== Nup205 (Nucleoporin 205), Mus musculus ==

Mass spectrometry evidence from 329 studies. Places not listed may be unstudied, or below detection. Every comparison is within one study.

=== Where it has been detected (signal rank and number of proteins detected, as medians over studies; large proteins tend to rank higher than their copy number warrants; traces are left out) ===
* embryo — rank 78 of 5700 (1 study)
* N9 microglia — rank 95 of 6300 (1 study)
* head — rank 120 of 5800 (1 study)
* ML-1 cells — rank 190 of 7000 (1 study)
* NSC-34 cells — rank 180 of 6300 (1 study)
* gastruloids — rank 180 of 5000 (1 study)
* Th17 cells — rank 210 of 6000 (1 study)
* MH22a cells — rank 220 of 6300 (1 study)
* dendritic cells — rank 72 of 560 (1 study)
* B16 cells — rank 240 of 5600 (1 study)
* cortical astrocytes — rank 260 of 6500 (1 study)
* lymph node T cells — rank 340 of 7000 (1 study)
* Th2 cells — rank 350 of 7200 (2 studies, 240 to 460)
* KP-1 cells — rank 270 of 3600 (1 study)
* hepatoma cells — rank 440 of 8600 (1 study)
* spermatogonia — rank 330 of 4600 (1 study)
* LLC cells — rank 370 of 5500 (1 study)
* KPK cells — rank 370 of 3700 (1 study)
* activated B cells — rank 560 of 7800 (2 studies, 510 to 620)
* fibroblasts — rank 530 of 6400 (2 studies, 420 to 630)
* somites — rank 590 of 7500 (1 study)
* T cells — rank 490 of 5100 (2 studies, 340 to 630)
* anterior presomitic mesoderm — rank 610 of 7500 (1 study)
* embryonic stem cells — rank 510 of 5000 (13 studies, middle half 370 to 860)
* posterior presomitic mesoderm — rank 660 of 7400 (1 study)
* cytotoxic T cells — rank 640 of 6600 (5 studies, 610 to 1000)
* spinal cord neural stem cells — rank 600 of 5400 (1 study)
* spleen B cells — rank 640 of 5900 (2 studies, 590 to 690)
* blood progenitor cells — rank 760 of 8300 (1 study)
* circle of Willis — rank 540 of 4000 (1 study)
* retinal progenitor cells — rank 590 of 4700 (1 study)
* forebrain — rank 810 of 7600 (1 study)
* naive CD8+ T cells — rank 650 of 4700 (2 studies, 470 to 820)
* AML cells — rank 730 of 5600 (1 study)
* lung fibroblasts — rank 830 of 7100 (1 study)
* B cells — rank 780 of 6000 (3 studies, 240 to 1000)
* CD4+ T cells — rank 840 of 7100 (7 studies, 240 to 1200)
* neocortex — rank 730 of 5100 (1 study)
* Ba/F3 cells — rank 720 of 4900 (3 studies, 610 to 840)
* bone marrow inflammatory monocytes — rank 850 of 6700 (1 study)
* LM3 cells — rank 800 of 5800 (1 study)
* podocytes — rank 790 of 5500 (2 studies, 710 to 870)
* glomeruli — rank 1100 of 9700 (1 study)
* pre-B cells — rank 630 of 3100 (1 study)
* primary myoblasts — rank 800 of 5000 (2 studies, 78 to 1500)
* kidney medullary cells — rank 740 of 4200 (1 study)
* bEnd.3 cells — rank 890 of 5600 (1 study)
* liver sinusoidal endothelial cells — rank 1000 of 6500 (1 study)
* spinal cord stem cell cultures — rank 870 of 4900 (1 study)
* CD8+ T cells — rank 1000 of 6500 (9 studies, middle half 510 to 1300)
* pluripotent stem cells — rank 1100 of 7000 (1 study)
* induced regulatory T cells — rank 800 of 3800 (1 study)
* mIMCD-3 cells — rank 890 of 4700 (1 study)
* glomerular endothelial cells — rank 830 of 4000 (1 study)
* preCFU-E bone marrow progenitors — rank 880 of 4400 (1 study)
* Pfa1 cells — rank 890 of 4100 (1 study)
* ileum — rank 1100 of 6100 (1 study)
* preosteoclasts — rank 1100 of 5600 (1 study)
* preMegE bone marrow progenitors — rank 930 of 4200 (1 study)
* blood basophils — rank 870 of 3700 (1 study)
* gonadal white adipocytes — rank 1300 of 7600 (1 study)
* AML12 cells — rank 900 of 3900 (2 studies, 680 to 1100)
* liver endothelial cells — rank 950 of 4100 (1 study)
* RAW264.7 cells (Mus musculus with Streptococcus suis) — rank 790 of 2800 (1 study)
* embryonic fibroblasts — rank 1200 of 6400 (12 studies, middle half 720 to 1500)
* MIN6 cells — rank 1100 of 5600 (2 studies, 860 to 1400)
* skin fibroblasts — rank 1100 of 5400 (1 study)
* C2C12 cells — rank 1200 of 6100 (2 studies, 1100 to 1300)
* distal colon — rank 1200 of 6000 (1 study)
* thymus — rank 1400 of 8000 (1 study)
* BV-2 cells — rank 1300 of 6000 (3 studies, 990 to 2200)
* iKras PDAC cells — rank 1200 of 5100 (1 study)
* hepatocytes — rank 1400 of 7100 (2 studies, 930 to 1900)
* spleen — rank 1400 of 7000 (6 studies, 620 to 3800)
* mesangial cells — rank 1000 of 3500 (1 study)
* tail tendon — rank 830 of 2300 (1 study)
* Hoxb8 progenitor cells — rank 1200 of 4800 (1 study)
* proximal colon — rank 1300 of 5900 (1 study)
* peritoneal mast cells — rank 1200 of 4700 (1 study)
* pancreatic epithelial cells — rank 1300 of 5400 (1 study)
* bone marrow neutrophils — rank 1100 of 3800 (2 studies, 900 to 1300)
* CGR8 cells — rank 1400 of 6000 (1 study)
* testis — rank 1400 of 5900 (5 studies, 250 to 6400)
* IMG microglial cells — rank 1600 of 7700 (2 studies, 1500 to 1700)
* bone marrow monocytes — rank 1200 of 4100 (1 study)
* thalamus — rank 1700 of 8800 (1 study)
* marginal zone B cells — rank 1300 of 4900 (1 study)
* splenic marginal zone B cells — rank 1300 of 4900 (1 study)
* cortical neurons — rank 1400 of 5400 (6 studies, 54 to 2500)
* peritoneal exudate cells — rank 1400 of 4700 (1 study)
* cortical projection neurons — rank 740 of 1400 (1 study)
* alveolar type 2 cells — rank 1200 of 3700 (1 study)
* lung — rank 1600 of 6300 (10 studies, middle half 1200 to 2800)
* reticulocytes — rank 1000 of 2500 (1 study)
* spleen T cells — rank 1200 of 3300 (1 study)
* bone marrow — rank 1400 of 4400 (4 studies, 1200 to 2700)
* intestinal epithelial cells — rank 1800 of 7300 (1 study)
* lung neutrophils — rank 1300 of 4000 (2 studies, 880 to 1700)
* Hoxb8-derived neutrophils — rank 1300 of 3900 (1 study)
* cancer-associated fibroblasts — rank 1600 of 5500 (1 study)
* lineage-negative bone marrow cells — rank 1300 of 4000 (1 study)
* NCU10K cells — rank 1300 of 3600 (1 study)
* brown adipose tissue — rank 1200 of 3000 (4 studies, 340 to 1800)
* sperm — rank 1400 of 4200 (3 studies, 1300 to 1800)
* reprogrammed hepatocytes — rank 1300 of 3800 (1 study)
* cerebral microvessels — rank 1000 of 2300 (1 study)
* neural stem cells — rank 1300 of 3400 (1 study)
* full-grown oocytes — rank 1400 of 4200 (1 study)
* embryonic cerebral cortex — rank 1800 of 6200 (2 studies, 1500 to 2100)
* lung tumor-derived cells — rank 970 of 1800 (1 study)
* dorsal root ganglion macrophages — rank 1000 of 1900 (1 study)
* hematopoietic progenitor cells — rank 1900 of 6600 (1 study)
* kidney — rank 1900 of 6200 (10 studies, middle half 1400 to 2500)
* stomach — rank 2100 of 7700 (3 studies, 1500 to 3400)
* microglia — rank 1800 of 5800 (4 studies, 1200 to 2100)
* bone marrow-derived macrophages — rank 1900 of 6100 (5 studies, 270 to 3000)
* small intestine — rank 1800 of 5200 (1 study)
* kidney glomerulus — rank 2300 of 8800 (1 study)
* cortex — rank 2000 of 6700 (1 study)
* nucleus pulposus — rank 1600 of 4300 (1 study)
* midbrain — rank 1800 of 5100 (1 study)
* synovial fluid cells — rank 1400 of 3100 (1 study)
* thoracic aorta — rank 2300 of 7900 (1 study)
* back skin — rank 1600 of 3600 (1 study)
* heart — rank 1800 of 4800 (13 studies, middle half 1600 to 2700)
* liver — rank 2000 of 5900 (26 studies, middle half 1800 to 2900)
* astrocytes — rank 2100 of 6200 (1 study)
* small intestine epithelium — rank 1900 of 4900 (1 study)
* splenic red pulp macrophages — rank 2200 of 6400 (1 study)
* retina — rank 1800 of 4500 (5 studies, 810 to 2800)
* cortical cultures — rank 1800 of 4200 (1 study)
* adipose tissue — rank 2200 of 6500 (1 study)
* blood myeloid cells — rank 2200 of 6000 (1 study)
* brain endothelial cells — rank 1800 of 4300 (5 studies, 1200 to 2300)
* mini-oocytes — rank 2200 of 6000 (1 study)
* hippocampus — rank 2300 of 6500 (15 studies, middle half 1800 to 2900)
* skeletal muscle — rank 1900 of 4600 (3 studies, 1900 to 2200)
* cerebellum — rank 2300 of 6600 (3 studies, 1300 to 3000)
* osteoclasts — rank 1700 of 3400 (1 study)
* Hoxb8-derived macrophages — rank 1900 of 4300 (1 study)
* dentate gyrus — rank 2100 of 4700 (1 study)
* forearm bone — rank 2400 of 6400 (1 study)
* large intestine — rank 2600 of 7300 (1 study)
* intestine — rank 2700 of 7600 (3 studies, 1700 to 3400)
* calvaria — rank 2100 of 4600 (1 study)
* cortical cultures (Mus musculus with Human alphaherpesvirus 1) — rank 2000 of 4100 (1 study)
* oocytes and preimplantation embryos — rank 1600 of 2600 (1 study)
* glomerulus — rank 2300 of 5300 (2 studies, 1300 to 3200)
* primary neurons — rank 3000 of 9200 (1 study)
* peritoneal macrophages — rank 2600 of 6800 (1 study)
* forepaw — rank 1800 of 3500 (1 study)
* pelvis — rank 2500 of 6100 (1 study)
* pancreatic cancer cells — rank 2700 of 7100 (1 study)
* colon — rank 2100 of 4100 (4 studies, 1800 to 2500)
* striatum — rank 2700 of 6500 (3 studies, 1800 to 3500)
* femur — rank 2600 of 6200 (1 study)
* morula — rank 1900 of 3300 (1 study)
* brain — rank 2700 of 5900 (23 studies, middle half 2100 to 3100)
* cultured microglia — rank 3000 of 7000 (1 study)
* muscle — rank 2100 of 3500 (1 study)
* hippocampal neurons — rank 3100 of 7300 (2 studies, 2800 to 3400)
* cerebral cortex — rank 3000 of 6700 (6 studies, 1600 to 4200)
* quadriceps muscle — rank 2500 of 4700 (2 studies, 2400 to 2600)
* pancreatic islets — rank 2800 of 5900 (3 studies, 2500 to 2900)
* gonadal adipose tissue — rank 3000 of 6400 (1 study)
* pancreas — rank 2800 of 5300 (2 studies, 1500 to 4000)
* cardiomyocytes — rank 2800 of 5500 (1 study)
* subcutaneous white adipose tissue — rank 3000 of 6100 (1 study)
* nucleus accumbens — rank 2800 of 5400 (1 study)
* heart left ventricle — rank 2800 of 5100 (1 study)
* mast cells — rank 3200 of 6600 (1 study)
* aorta — rank 2700 of 4600 (2 studies, 2300 to 3100)
* cortico-hippocampal neurons — rank 2500 of 4000 (1 study)
* soleus muscle — rank 2900 of 5100 (2 studies, 2700 to 3100)
* prefrontal cortex — rank 3100 of 5600 (4 studies, 1400 to 3300)
* left ventricle — rank 2900 of 4800 (1 study)
* intestinal crypts — rank 2800 of 4100 (1 study)
* right ventricle — rank 3200 of 5000 (2 studies, 2900 to 3400)
* right atrium — rank 3300 of 5500 (1 study)
* kidney tubules — rank 3600 of 6100 (2 studies, 3300 to 3800)
* neural progenitor cells — rank 3600 of 6300 (1 study)
* hypothalamus — rank 3900 of 6600 (2 studies, 3700 to 4000)
* left atrium — rank 3600 of 5500 (1 study)

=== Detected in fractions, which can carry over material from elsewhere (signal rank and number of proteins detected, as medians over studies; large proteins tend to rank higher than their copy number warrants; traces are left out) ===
* early differentiated embryonic stem cells, chromatin — rank 59 of 4200 (1 study)
* epiblast stem cells, chromatin — rank 59 of 4000 (1 study)
* brain, pericentric heterochromatin — rank 110 of 2800 (1 study)
* C2C12 cells, nucleus — rank 190 of 5800 (1 study)
* pluripotent stem cells, chromatin — rank 240 of 5600 (1 study)
* embryonic stem cells, nuclear extract — rank 200 of 3800 (1 study)
* liver, pericentric heterochromatin — rank 170 of 2100 (1 study)
* embryonic fibroblasts, chromatin gradient fraction 4 — rank 190 of 1900 (1 study)
* embryonic stem cells, chromatin — rank 280 of 3500 (5 studies, 61 to 620)
* mesothelial cells, membranes — rank 390 of 6000 (1 study)
* small intestinal epithelial cells, membranes — rank 460 of 6400 (1 study)
* brain, nucleus — rank 320 of 3100 (1 study)
* embryonic fibroblasts, chromatin gradient fraction 5 — rank 150 of 570 (1 study)
* leptotene/zygotene spermatocytes, chromatin — rank 290 of 1700 (1 study)
* hepatic stellate cells, membranes — rank 450 of 3900 (1 study)
* embryonic stem cells, nucleus — rank 580 of 4200 (3 studies, 390 to 860)
* liver, nucleus — rank 480 of 2800 (1 study)
* pancreas, soluble fraction — rank 610 of 4000 (1 study)
* forebrain excitatory neurons, nucleus — rank 460 of 2100 (1 study)
* induced regulatory T cells, cell surface — rank 670 of 2400 (1 study)
* cerebral cortex, synaptoneurosomes — rank 1400 of 8600 (1 study)
* stem cells, chromatin — rank 1000 of 4300 (1 study)
* brain endothelial cells, extracellular vesicles — rank 1200 of 4900 (1 study)
* liver, nuclear extract — rank 1700 of 6500 (1 study)

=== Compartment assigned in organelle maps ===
* nucleus, including nuclear pore complex — cortical neurons
* nucleus — liver

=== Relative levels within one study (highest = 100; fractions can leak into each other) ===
* microglia 100, BV-2 cells 61, cultured microglia 31
* bone marrow 100, spleen 89, small intestine 80, lung 78, down to heart 23

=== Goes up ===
* primary B cells from mouse lymph nodes, activated in culture; LPS + IL-4 stimulation vs naive: 1.6x (n=3)
* CD19+ B cells sorted from lymph nodes of adult C57BL/6 mice; LPS and IL-4 (24 h) vs naive: 6x (n=3)
* B cells purified from lymph nodes of adult C57BL/6 mice; anti-CD40 + IL-4 (40 h) vs naive: 1.5x (n=3)
* B cells purified from lymph nodes of adult C57BL/6 mice; anti-IgM (40 h) vs naive: 1.8x (n=3)
* B cells purified from lymph nodes of adult C57BL/6 mice; anti-IgM + anti-CD40 (40 h) vs naive: 1.9x (n=3)
* B cells purified from lymph nodes of adult C57BL/6 mice; anti-IgM + anti-CD40 + IL-4 (40 h) vs naive: 1.8x (n=3)
* B cells purified from lymph nodes of adult C57BL/6 mice; anti-IgM + IL-4 (40 h) vs naive: 1.8x (n=3)
* mouse embryonic fibroblasts and early iPSC colonies during reprogramming with Yamanaka factors; CYLD-deficient vs wild-type, day 3 of reprogramming: 1.6x (n=3)
* mouse embryonic fibroblasts and early iPSC colonies during reprogramming with Yamanaka factors; CYLD-deficient vs wild-type, day 4 of reprogramming: 1.8x (n=3)
* kidney of adult mice; unilateral ureteral obstruction vs sham operation: quantified only in UUO (n=5)
* lung tissue of mice; bleomycin vs saline, in Vcan heterozygous mice: 1.9x (n=3)
* oocytes isolated from mouse ovaries; postnatal day 15 vs day 10: 1.8x (n=6)

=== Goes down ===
* kidney of C57BL/6J mice; 4 weeks vs 1 week of age: 1.5x (n=10)
* cultured primary mouse mast cells; IL-4 vs untreated: 2.2x (n=4)
* cultured primary mouse mast cells; IgE and IL-4 vs untreated: 2.8x (n=4)
* oocyte-like cells (mini-oocytes) induced in culture from mouse embryonic stem cells vs fully grown oocytes collected from ovaries of mice; 4F mini-oocytes (day 21) vs in vivo fully grown oocytes: 1.8x (n=3)
* oocyte-like cells (mini-oocytes) induced in culture from mouse embryonic stem cells vs fully grown oocytes collected from ovaries of mice; 8F mini-oocytes (day 21) vs in vivo fully grown oocytes: 1.5x (n=3)
* oocytes isolated from mouse ovaries; postnatal day 5 vs day 2: 1.8x (n=6)

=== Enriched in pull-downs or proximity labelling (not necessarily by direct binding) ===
* anti-GFP pull-downs from mouse CAD cells; GFP-Eps8 pull-down vs GFP alone, both untreated: quantified only in Eps8 untreated (n=5)
* anti-GFP pull-downs from mouse CAD cells; GFP-Eps8 pull-down vs GFP alone, both treated with 50 µM CK-666 for 1 h: quantified only in Eps8 CK-666 (n=5)
* streptavidin pull-downs of EdU-labelled DNA-bound proteins from murine polyomavirus-infected C57 mouse embryonic fibroblasts; EdU pulse-chase (2 h) vs DMSO control with 2 h chase: 15x (n=5)
* anti-FLAG pull-downs from Eif4a2-knockout mouse embryonic stem cells; FLAG-Eif4a2 PTC pull-down vs empty FLAG vector: 2x (n=3)
* immunoprecipitates from wild-type E16.5 foetal testes of mice; anti-TPR IP vs control rabbit serum IP: quantified only in TPR IP (n=3)
* anti-FLAG pull-downs from nuclear extracts of mouse P19 cells expressing Trnp1; FLAG-Trnp1 pull-down vs untagged Trnp1 control: 5.8x (n=3)
* anti-FLAG pull-downs from conditionally immortalized mouse podocytes (hsMPs) expressing 3XFLAG-tagged protein; 3XFLAG-YAP pull-down vs 3XFLAG-Ruby pull-down: quantified only in YAP bait (n=5)
* anti-FLAG pull-downs from conditionally immortalized mouse podocytes (hsMPs) expressing 3XFLAG-tagged protein; 3XFLAG-TAZ pull-down vs 3XFLAG-Ruby pull-down: quantified only in TAZ bait (n=5)
* anti-FLAG pull-downs from testis nuclear extracts of adult mice; Flag-EZH1 pull-down vs untagged control: quantified only in EZH1-Flag (n=3)

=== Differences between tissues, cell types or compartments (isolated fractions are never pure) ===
* Mus musculus; brain capillary fraction vs whole brain lysate: 3.1x higher (n=4)
* Mus musculus; isolated brain endothelial cells vs full brain tissue: 2.6x higher (n=4)
* Mus musculus nuclear extract; kidney vs liver, ZT4: 1.5x lower (n=3)
* Mus musculus nuclear extract; kidney vs liver, ZT7: 1.7x lower (n=3)
* Mus musculus nuclear extract; lung vs liver, ZT7: 2.7x lower (n=3)